A8K566 (cDNA FLJ78246, highly similar to Homo sapiens splicing factor 3a, subunit 3, 60kDa (SF3A3), mRNA), Homo sapiens

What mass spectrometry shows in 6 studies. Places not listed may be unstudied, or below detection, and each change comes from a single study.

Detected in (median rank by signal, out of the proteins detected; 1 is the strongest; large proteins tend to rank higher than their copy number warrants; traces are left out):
• craniopharyngioma | rank 960 of 5300 (1 study)
• hTERT-BJ-5ta fibroblasts | rank 1000 of 2300 (1 study)
• gingival fibroblasts (Homo sapiens with Human alphaherpesvirus 1) | rank 2100 of 5200 (1 study)
• coronary artery smooth muscle cells | rank 1900 of 3600 (2 studies)

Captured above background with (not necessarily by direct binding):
• anti-FLAG (FLAG-TCF7L1) pull-down vs IgG control — chromatin immunoprecipitates from doxycycline-induced human H9-TCF7L1 embryonic stem cells — 9.6x (n=3)